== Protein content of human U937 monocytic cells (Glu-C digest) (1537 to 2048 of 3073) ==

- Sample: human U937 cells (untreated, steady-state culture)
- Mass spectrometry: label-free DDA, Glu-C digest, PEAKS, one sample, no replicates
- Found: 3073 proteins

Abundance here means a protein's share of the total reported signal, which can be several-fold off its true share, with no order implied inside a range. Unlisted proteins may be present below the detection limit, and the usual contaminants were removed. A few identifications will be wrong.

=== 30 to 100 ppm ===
ABCF3; ABHD17B; ABI1; ACAA1; ACAD9; ACAP2; ACOX1; ACSF3; ACSL1; ACTR1B; ADAT2; AHCYL1.
AK3; ALDH4A1; ALDH6A1; APBB1IP; ARF4; ARFGAP3; ARHGAP15; ASAP1; ATG3; BCL2L13; BOLA2; BRCC3.
BRIX1; BST1; BST2; BUB1; CAPNS1; CBL; CBR1; CC2D1B; CCDC124; CDC123; CDC16; CDCA2.
CDYL; CEBPB; CELF2; CES3; CFAP298; CHAF1B; CHCHD2; CHMP1A; CHMP2A; CHMP4A; CIAO2B; COASY.
COMMD4; COPS2; CRELD2; CRNKL1; CRTC2; CRYBG3; CSTF3; CTBP1; CTPS1; CWF19L1; CYBA; DCAF1.
DCHS2; DCK; DCPS; DCXR; DDOST; DDX10; DDX20; DDX50; DDX56; DLGAP5; DNTTIP2; DOHH.
DOK2; DPH3; EAF1; ECSIT; EIF4G3; ELOF1; EML4; ENY2; ERC1; ERCC6L; ERF; ETFDH.
EVI2B; FAH; FAHD1; FH; FHOD1; FLI1; FOXP4; GABRA4; GAPVD1; GATAD2B; GBF1; GEMIN6.
GLMN; GMEB1; GMFB; GNAI3; GOLPH3L; GPATCH4; GPD1L; HAUS6; HDDC2; HDDC3; HLA-A; HNMT.
HOOK3; HSPA4L; IFT74; IKBKG; IL18; ILK; IMPA2; INSR; IPO4; IPO8; ISOC1; JAK1.
KRR1; LARP4B; LARS2; LRRFIP1; LSM4; LUZP1; LYN; MCRIP2; MFAP1; MIS18A; MRPL13; MRPL2.
MRPL28; MRPL42; MRPL49; MRPL9; MRPS16; MRPS31; MTHFSD; NAGK; NCAPD3; NDUFS1; NDUFS8; NGLY1.
NHP2; NMD3; NOB1; NPC2; NRDC; NSA2; NUP107; NUP205; NUP50; OGDH; OSBPL8; OSTF1.
PACSIN3; PBDC1; PBK; PDRG1; PDZD8; PEX3; PEX5; PGAM5; PHF3; PHF6; PIN1; PIR.
PITPNA; PLCB3; PNPT1; POLR2I; POR; PPAT; PPIL4; PPP1R18; PPP3CA; PPP4R1; PRKAR1A; PRKCD.
PRKRA; PSMB1; PSMB2; PSMB6; PSMD8; PUM1; QNG1; RABEP2; RABL6; RBM12; RBM12B; RBM25.
RCN1; RCOR1; REXO4; RHEB; RIMOC1; RIOX2; RLF; RNASEH2B; RNF113A; RPL7L1; RPS9; RREB1.
RSRC2; RSU1; RUNX3; SACM1L; SAP130; SCARB2; SCP2; SDE2; SECISBP2L; SEMA4D; SERPINB6; SH3BGRL3.
SHMT1; SHOC2; SKIC3; SLC29A1; SLC7A6; SMARCE1; SMC5; SMC6; SNRPE; SNTB1; SQSTM1; SRGAP2.
SRP19; SRPRA; SSR4; ST13; STAT1; TAF6; TAP2; TAPBP; TAX1BP1; TBC1D4; TBL2; TESC.
TEX2; THOC2; TM9SF3; TNFAIP8L2; TOMM22; TRAF3IP3; TRIP11; TRMT10C; TSR1; TSR2; TTLL12; TXLNG.
TXNDC17; UBA3; UBA6; UBE2R2; UBL4A; UBQLN2; UBR5; UBXN7; UHRF1; UQCC2; USP16; USP3.
UTP14A; VPS29; WASF2; WDFY1; WDR36; WDR6; YKT6; YLPM1; YME1L1; ZCCHC8; ZFAND2B; ZNF106.
ZNF839.

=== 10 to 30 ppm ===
AARS2; AASDHPPT; ACTR10; ADAM17; ALOX5AP; ANKRD10; ANKRD28; ANKS1A; APBA3; AQR; ARHGEF40; ARL3; ARL6IP6; ATAD2; ATG7; ATP13A2; ATP6V1D; ATP6V1F; BAG1; BBX; BMI1; BRAP.
C3orf38; C9orf78; CASP2; CASP3; CBX2; CC2D1A; CCDC9; CCDC93; CD46; CDS2; CEBPE; CEBPG; CENPB; CEP76; CHCHD10; CHCHD3; CHLSN; CHMP3; CINP; CIT; COMMD10; CORO7.
CPSF7; CTH; CUL1; CUL4A; CYB5R3; CYFIP1; DCTN4; DDHD2; DENR; DHX38; DMXL2; DOP1B; DPF2; DPH1; DPM3; DUSP12; DYNLT1; EBAG9; ECI1; EHD4; ELP1; ERBIN.
ESF1; EXOSC10; EXOSC4; EXOSC6; EXOSC9; FDXR; FGD3; FOXRED1; FRYL; FSAF1; FTSJ1; GCLM; GGA1; GLE1; GNL2; GOLGA3; GOLM2; GORASP2; GTF2E1; GTSF1; HACD3; HAUS8.
HCK; HDHD2; HMG20A; HSH2D; ICE2; IFT25; IMP3; INTS9; IRGQ; ITSN1; KDM3A; KDM5C; KHDC4; KIF22; LARP4; LCP2; LDHA; LEMD2; MACO1; MAP2K3; MAP3K4; METTL14.
MIS18BP1; MIX23; MOB1A; MOGS; MORC3; MRPL1; MRPL15; MRPL16; MRPL27; MRPL58; MSRB3; MTF2; MTHFD2; MTX2; MYO9B; NCAPG; NCBP3; NCF4; NDC80; NDUFA5; NDUFV1; NFKB1.
NMT2; NOLC1; NUDT19; NUF2; NUP37; OGA; OPA3; OTUD6B; OVCA2; PALS2; PDCL3; PEA15; PHAX; PHIP; PI4K2A; PITRM1; PLEKHA2; PM20D2; PMM2; PMVK; POLDIP2; POLR3A.
PPFIA1; PPP4R3B; PRCC; PRKAR2A; PTDSS1; QTRT1; RAB11FIP1; RAB11FIP5; RAB18; RAB27B; RAB3D; RAB9A; RABGAP1L; RAD51; RAD51AP1; RASA2; RBMS1; RETN; RFX5; RIOX1; RNF2; ROCK1.
RPIA; RPRD1A; RRP1; RSL24D1; RWDD1; SAR1B; SCLY; SELENOF; SEPTIN2; SETD1A; SGF29; SKA1; SLC25A12; SLC2A5; SMARCD2; SMIM12; SPAG5; SRP54; SRSF2; SULT1A1; SUPT6H; SYNE3.
TADA3; TAOK3; TARDBP; TCF20; TES; THEMIS2; TMOD1; TNKS1BP1; TRA2A; TRAPPC8; TSEN54; TTF2; TUBB6; TYMP; UBAC1; UBE2G1; UBE2L6; UFD1; UFL1; UGDH; UPF2; USP48.
UTP20; UTRN; VPS25; VWDE; WASHC4; WDR11; WDR74; XAB2; XPO5; ZC3H7A; ZC3H8; ZC3HAV1; ZFP36L2; ZFR; ZNF185.